**Mus musculus Coiled-coil domain-containing protein 183 (Ccdc183)**

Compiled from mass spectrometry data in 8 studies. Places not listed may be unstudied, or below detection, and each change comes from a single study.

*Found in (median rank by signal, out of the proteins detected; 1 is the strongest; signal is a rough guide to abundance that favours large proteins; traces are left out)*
* sperm	#680 of 4600 (2 studies, 600 to 760)
* rod photoreceptors	#380 of 1100 (1 study)
* cone photoreceptors	#410 of 1100 (1 study)
* round spermatids	#2100 of 7000 (1 study)
* testis	#2800 of 5100 (2 studies, 850 to 4700)

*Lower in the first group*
* Tmem232 knockout vs wild type — sperm from the cauda epididymis of 8-week-old male mice — 3.1x (n=3)
* early diplotene vs late pachytene spermatocytes — sorted male germ cells from mouse testis — quantified only in Late pachytene (n=3)

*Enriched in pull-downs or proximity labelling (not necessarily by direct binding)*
* astrocyte TurboID pull-down vs tdTomato control pull-down, both PBS-injected — streptavidin pull-downs of biotinylated proteins from cortex of adult mice with astrocyte-specific AAV expression — quantified only in TurboID PBS (n=3)